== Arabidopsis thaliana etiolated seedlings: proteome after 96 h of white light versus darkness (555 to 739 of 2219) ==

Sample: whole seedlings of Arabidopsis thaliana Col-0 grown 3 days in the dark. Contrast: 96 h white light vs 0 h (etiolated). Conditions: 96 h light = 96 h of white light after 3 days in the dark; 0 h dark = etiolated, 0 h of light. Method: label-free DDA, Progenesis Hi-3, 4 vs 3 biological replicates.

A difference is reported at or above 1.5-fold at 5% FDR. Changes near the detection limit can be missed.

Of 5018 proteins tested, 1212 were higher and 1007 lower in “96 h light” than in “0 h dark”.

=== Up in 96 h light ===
Gene name	Protein	Fold	Same direction in	q
At4g17560	Large ribosomal subunit protein bL19cz	7×	4/4	0.0002
At3g02730	Thioredoxin F1, chloroplastic	7×	4/4	7e-07
RPE	Ribulose-5-phosphate-3-epimerase, chloroplastic	7×	4/4	4e-05
HCF244	Protein HIGH CHLOROPHYLL FLUORESCENCE PHENOTYPE 244, chloroplastic	7×	4/4	7e-06
PU1	Pullulanase 1, chloroplastic	6.9×	4/4	0.0007
THF1	Protein THYLAKOID FORMATION 1, chloroplastic	6.9×	4/4	8e-06
ENODL2	Early nodulin-like protein 2	6.9×	4/4	5e-07
MPH1	Protein MAINTENANCE OF PSII UNDER HIGH LIGHT 1	6.9×	4/4	1e-06
ndhO	NAD(P)H-quinone oxidoreductase subunit O, chloroplastic	6.9×	4/4	2e-05
At3g17330	YTH domain-containing family protein	6.9×	4/4	0.02
HCF173	Protein HIGH CHLOROPHYLL FLUORESCENCE PHENOTYPE 173, chloroplastic	6.8×	4/4	2e-05
AT3G63160.1		6.8×	4/4	7e-07
FDC2	Ferredoxin C 2, chloroplastic	6.8×	4/4	9e-06
At5g52970	Thylakoid lumenal 15.0 kDa protein 2, chloroplastic	6.7×	4/4	0.0001
At1g29660	GDSL esterase/lipase At1g29660	6.7×	4/4	1e-05
RPL11	Large ribosomal subunit protein uL11c	6.7×	4/4	3e-06
MORF9	Multiple organellar RNA editing factor 9, chloroplastic	6.7×	4/4	0.01
At1g04350	1-aminocyclopropane-1-carboxylate oxidase homolog 6	6.6×	4/4	0.007
CHL	Chloroplastic lipocalin	6.6×	4/4	0.001
At4g18810	NAD(P)-binding Rossmann-fold superfamily protein	6.6×	4/4	1e-05
PLSP1	Chloroplast processing peptidase	6.6×	4/4	8e-06
MES2	Methylesterase 2	6.5×	4/4	0.0002
PDX2	Probable pyridoxal 5'-phosphate synthase subunit PDX2	6.5×	4/4	0.0004
RPS9	Small ribosomal subunit protein uS9c	6.5×	4/4	3e-05
XTH7	Probable xyloglucan endotransglucosylase/hydrolase protein 7	6.5×	4/4	2e-06
ORRM6	Organelle RRM domain-containing protein 6, chloroplastic	6.5×	4/4	9e-05
HEME2	Uroporphyrinogen decarboxylase 2, chloroplastic	6.5×	4/4	2e-06
D2HGDH	D-2-hydroxyglutarate dehydrogenase, mitochondrial	6.5×	4/4	0.02
UGT78D1	Flavonol-3-O-rhamnosyltransferase	6.5×	4/4	0.0001
ABCB2	ABC transporter B family member 2	6.5×	4/4	0.0002
At5g57040	VOC domain-containing protein	6.5×	4/4	6e-05
At3g28220	AT3g28220/T19D11_3	6.4×	4/4	0.009
At1g75460	ATP-dependent protease La (LON) domain protein	6.4×	4/4	5e-06
PAP8	Probable plastid-lipid-associated protein 8, chloroplastic	6.4×	4/4	2e-06
KIN14A	Kinesin-like protein KIN-14A	6.4×	4/4	9e-05
At5g35970	AT5G35970 protein	6.4×	4/4	0.002
At1g50450	Saccharopine dehydrogenase NADP binding domain-containing protein	6.4×	4/4	1e-05
LIR1	Light-regulated protein 1, chloroplastic	6.4×	4/4	0.01
AT4G08810.1		6.4×	4/4	0.0009
PGMP	Phosphoglucomutase, chloroplastic	6.4×	4/4	5e-06
At3g59780	Rhodanese/Cell cycle control phosphatase superfamily protein	6.4×	4/4	2e-06
SRK2I	Serine/threonine-protein kinase SRK2I	6.3×	4/4	0.01
CSP41A	Chloroplast stem-loop binding protein of 41 kDa a, chloroplastic	6.3×	4/4	2e-06
HHL1	Protein HHL1, chloroplastic	6.3×	4/4	0.0001
FKBP18	Peptidyl-prolyl cis-trans isomerase FKBP18, chloroplastic	6.3×	4/4	0.004
At5g58330	Malate dehydrogenase [NADP], chloroplastic	6.3×	4/4	1e-06
LESV	Protein LIKE EARLY STARVATION, chloroplastic	6.3×	4/4	0.0005
PPD3	PsbP domain-containing protein 3, chloroplastic	6.3×	4/4	1e-05
PER22	Peroxidase 22	6.3×	4/4	5e-05
At4g29670	Thioredoxin-like 2-2, chloroplastic	6.3×	4/4	9e-06
FC2	Ferrochelatase-2, chloroplastic	6.2×	4/4	0.001
At1g60000	AT1G60000 protein	6.2×	4/4	3e-06
EMB2369	Leucine--tRNA ligase, chloroplastic/mitochondrial	6.2×	4/4	6e-05
PELPK1	Protein PELPK1	6.2×	4/4	0.0002
CHLI1	Magnesium-chelatase subunit ChlI-1, chloroplastic	6.2×	4/4	2e-05
THI1	Thiamine thiazole synthase, chloroplastic	6.2×	4/4	5e-07
GWD1/GWD2	Alpha-glucan water dikinase 1, chloroplastic	6.1×	4/4	2e-06
RPL5	Large ribosomal subunit protein uL5c	6.1×	4/4	3e-06
AOR	NADPH-dependent alkenal/one oxidoreductase, chloroplastic	6.1×	4/4	3e-06
PTI12	PTI1-like tyrosine-protein kinase 2	6.1×	4/4	0.02
IGMT4	Indole glucosinolate O-methyltransferase 4	6.1×	4/4	6e-05
RPL13	Large ribosomal subunit protein uL13c	6×	4/4	0.003
CRR41	Protein CHLORORESPIRATORY REDUCTION 41, chloroplastic	6×	4/4	0.0001
PFP-BETA2	Pyrophosphate--fructose 6-phosphate 1-phosphotransferase subunit beta 2	6×	4/4	0.0003
ISE2	DExH-box ATP-dependent RNA helicase DExH15 chloroplastic	6×	4/4	0.002
CYP97C1	Carotene epsilon-monooxygenase, chloroplastic	6×	4/4	0.0004
ACA10	Calcium-transporting ATPase 10, plasma membrane-type	6×	4/4	0.0003
GLO5	Glycolate oxidase 3	5.9×	4/4	0.0005
STR10	Rhodanese-like domain-containing protein 10	5.8×	4/4	0.001
PPD1	PsbP domain-containing protein 1, chloroplastic	5.8×	4/4	5e-05
PAP1	Probable plastid-lipid-associated protein 1, chloroplastic	5.8×	4/4	0.0002
MRL1	Pentatricopeptide repeat-containing protein MRL1, chloroplastic	5.8×	4/4	8e-05
At5g65840	Thioredoxin superfamily protein	5.8×	4/4	8e-05
ANNAT7	Annexin D7	5.8×	4/4	0.04
GLDP1	Glycine dehydrogenase (decarboxylating) 1, mitochondrial	5.8×	4/4	2e-05
AT1G45201.1		5.8×	4/4	0.002
At1g74640	Alpha/beta-Hydrolases superfamily protein	5.8×	4/4	0.0003
NIR1	Ferredoxin--nitrite reductase, chloroplastic	5.7×	4/4	2e-06
PPL1	PsbP-like protein 1, chloroplastic	5.7×	4/4	0.0005
BRR2A/BRR2B	DExH-box ATP-dependent RNA helicase DExH12	5.7×	4/4	1e-05
FD2	Ferredoxin-2, chloroplastic	5.7×	4/4	0.01
FKBP16-4	Peptidyl-prolyl cis-trans isomerase FKBP16-4, chloroplastic	5.7×	4/4	4e-05
rpl14	Large ribosomal subunit protein uL14c	5.6×	4/4	5e-06
VDE1	Violaxanthin de-epoxidase, chloroplastic	5.6×	4/4	0.003
At2g27680	At2g27680/F15K20.22	5.5×	4/4	1e-05
At3g43540	Initiation factor 4F subunit (DUF1350)	5.5×	4/4	0.008
RPL10	Large ribosomal subunit protein uL10c	5.5×	4/4	0.0002
CYP97B3	Cytochrome P450 97B3, chloroplastic	5.5×	4/4	0.007
APXT	L-ascorbate peroxidase T, chloroplastic	5.5×	4/4	3e-06
At5g45170	Haloacid dehalogenase-like hydrolase (HAD) superfamily protein	5.5×	4/4	2e-05
GLO2	Glycolate oxidase 2	5.5×	4/4	2e-06
TGG1/TGG2	Myrosinase 1	5.5×	4/4	2e-06

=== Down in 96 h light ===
Gene name	Description	Fold	Same direction in	q
At5g26320	MATH domain-containing protein	3.5×	4/4	1e-05
ACT2	Actin-2	3.5×	4/4	0.03
TIK	TIR domain-containing protein	3.5×	4/4	0.01
CBL2	Calcineurin B-like protein 2	3.4×	4/4	0.0006
EXPB1	Expansin-B1	3.4×	4/4	0.004
GDPD2	Glycerophosphodiester phosphodiesterase GDPD2	3.4×	4/4	0.0007
ENGASE1/ENGASE2	Cytosolic endo-beta-N-acetylglucosaminidase 1	3.4×	4/4	0.003
SCPL40	Serine carboxypeptidase-like 40	3.4×	4/4	0.001
KIN7C/KIN7L	Kinesin-like protein KIN-7C, mitochondrial	3.4×	4/4	0.01
PA200	Proteasome activator subunit 4	3.4×	4/4	0.003
At3g05190	Branched-chain-amino-acid aminotransferase-like protein 1	3.4×	4/4	0.002
DELTA-OAT	Ornithine aminotransferase, mitochondrial	3.4×	4/4	0.0001
PILS5	Protein PIN-LIKES 5	3.4×	4/4	0.01
At2g34930	Disease resistance family protein / LRR family protein	3.4×	4/4	0.0005
AT1G27540.1		3.4×	3/3	0.04
GAUT4	Probable galacturonosyltransferase 4	3.3×	4/4	0.001
At5g64380	fructose-bisphosphatase	3.3×	4/4	0.0007
ChlADR1	NADPH-dependent aldehyde reductase 1, chloroplastic	3.3×	4/4	0.02
BXL2	Probable beta-D-xylosidase 2	3.3×	4/4	0.0003
GIP1L	GBF-interacting protein 1-like	3.3×	4/4	0.004
GLCNAC1PUT1	UDP-N-acetylglucosamine diphosphorylase 1	3.3×	4/4	0.0003
GAPCP2	Glyceraldehyde-3-phosphate dehydrogenase GAPCP2, chloroplastic	3.3×	4/4	0.001
PLDGAMMA3/PLDGAMMA1	Phospholipase D gamma 3	3.3×	4/4	0.007
At2g26110	Uncharacterized protein At2g26110	3.3×	4/4	0.02
CCaP1	Cytosolic calcium-binding protein 1	3.3×	4/4	5e-05
PHOX4/PHOX1	Protein PHOX4	3.2×	4/4	0.03
CCaP3	Cytosolic calcium-binding protein 3	3.2×	4/4	7e-05
XTH25	Probable xyloglucan endotransglucosylase/hydrolase protein 25	3.2×	4/4	0.001
FKBP12	Peptidyl-prolyl cis-trans isomerase FKBP12	3.2×	4/4	0.0007
OBAP2C	Oil body-associated protein 2C	3.2×	4/4	3e-05
PHOT1	Phototropin-1	3.2×	4/4	0.0002
SRP9	Signal recognition particle 9 kDa protein	3.2×	4/4	0.03
RDL3	Probable cysteine protease RDL3	3.2×	4/4	0.004
At5g20200	Nucleoporin-like protein	3.2×	4/4	0.009
XTH24	Xyloglucan endotransglucosylase/hydrolase protein 24	3.2×	4/4	0.002
CATHB3	Cathepsin B-like protease 3	3.2×	4/4	9e-05
CYP19-4	Peptidyl-prolyl cis-trans isomerase CYP19-4	3.2×	4/4	0.0001
CYP71B2	Cytochrome P450 71B2	3.2×	4/4	0.02
SYP32	Syntaxin-32	3.2×	4/4	0.02
ASP3	Aspartate aminotransferase 3, chloroplastic	3.1×	4/4	0.0002
RTNLB2	Reticulon-like protein B2	3.1×	4/4	0.0002
SCPL20/SCPL21	Serine carboxypeptidase-like 20	3.1×	4/4	0.0001
At4g13180	Uncharacterized protein	3.1×	4/4	0.002
At3g16190	Probable inactive nicotinamidase At3g16190	3.1×	4/4	7e-05
NTR2	Thioredoxin reductase 2	3.1×	4/4	0.005
GCP1	Germination-specific cysteine protease 1	3.1×	4/4	0.0003
PDF1	Protodermal factor 1	3×	4/4	0.0003
At4g22300	Probable carboxylesterase SOBER1-like	3×	4/4	0.02
PSL4	Glucosidase 2 subunit beta	3×	4/4	0.0005
CLPB1/CLPB2	Chaperone protein ClpB1	3×	4/4	0.001
At2g36410	Expressed protein	3×	4/4	0.01
FLR1	Leucine-rich repeat protein FLOR 1	3×	4/4	0.0007
GRH1	GRR1-like protein 1	3×	4/4	0.0009
At5g45510	Probable disease resistance protein At5g45510	3×	4/4	0.0005
At5g14790	TOG domain-containing protein	3×	4/4	0.002
ICDH	Peroxisomal isocitrate dehydrogenase [NADP]	3×	4/4	0.003
NUDT1	Nudix hydrolase 1	2.9×	4/4	0.0004
At3g03340	Uncharacterized protein At3g03340	2.9×	4/4	0.008
At1g71250	GDSL esterase/lipase At1g71250	2.9×	4/4	0.0006
At2g21160	Translocon-associated protein subunit alpha	2.9×	4/4	0.007
GLP4/At1g02335	Germin-like protein subfamily 2 member 1	2.9×	4/4	0.002
ZHD4	Zinc-finger homeodomain protein 4	2.9×	4/4	0.04
HISN5A	Imidazoleglycerol-phosphate dehydratase 1, chloroplastic	2.9×	4/4	0.02
At3g60450	Phosphoglycerate mutase family protein	2.9×	4/4	4e-05
At2g18540	Vicilin-like seed storage protein At2g18540	2.9×	4/4	0.0009
At1g32160	At1g32160/F3C3_6	2.9×	4/4	0.0002
CPL1	RNA polymerase II C-terminal domain phosphatase-like 1	2.9×	4/4	0.005
At5g16870	peptidyl-tRNA hydrolase	2.9×	4/4	0.01
MRF2	MA3 DOMAIN-CONTAINING TRANSLATION REGULATORY FACTOR 2	2.9×	4/4	0.004
At1g79270	YTH domain-containing family protein	2.9×	4/4	0.008
GSTU26	Glutathione S-transferase U26	2.9×	4/4	0.0002
AT5G47350.1		2.9×	4/4	0.02
CYP57	Peptidyl-prolyl cis-trans isomerase CYP57	2.9×	4/4	0.006
AAO4	Aldehyde oxidase 4	2.9×	4/4	9e-05
CYS4	Cysteine proteinase inhibitor 4	2.9×	4/4	0.0001
At5g41770	Crooked neck protein, putative / cell cycle protein	2.9×	4/4	0.03
XTH11	Probable xyloglucan endotransglucosylase/hydrolase protein 11	2.9×	4/4	0.01
ACX1.2	Putative peroxisomal acyl-coenzyme A oxidase 1.2	2.9×	4/4	0.03
At5g50700	11-beta-hydroxysteroid dehydrogenase-like	2.9×	4/4	0.04
VPS39	Vacuolar sorting protein 39	2.9×	4/4	0.02
AGD7	ADP-ribosylation factor GTPase-activating protein AGD7	2.9×	4/4	0.005
BGLU19	Beta-glucosidase 19	2.9×	4/4	0.0001
UBP8	Ubiquitin carboxyl-terminal hydrolase 8	2.8×	4/4	0.03
GAMMA-ADR	AP-1 complex subunit gamma-1	2.8×	4/4	0.01
LIGB	Extradiol ring-cleavage dioxygenase	2.8×	4/4	0.001
At5g27410	Branched-chain-amino-acid aminotransferase-like protein 2	2.8×	4/4	0.0003
APG	GDSL esterase/lipase APG	2.8×	4/4	0.0002
At5g12940	Leucine-rich repeat-containing N-terminal plant-type domain-containing protein	2.8×	4/4	0.0001
AT3G12915.1		2.8×	4/4	0.02
PER64	Peroxidase 64	2.8×	4/4	0.0001
At5g20550	(thale cress) hypothetical protein	2.8×	4/4	0.04
COBL7	COBRA-like protein 7	2.8×	4/4	0.001
At5g58005	Cytochrome c oxidase, subunit Vib family protein	2.8×	4/4	0.004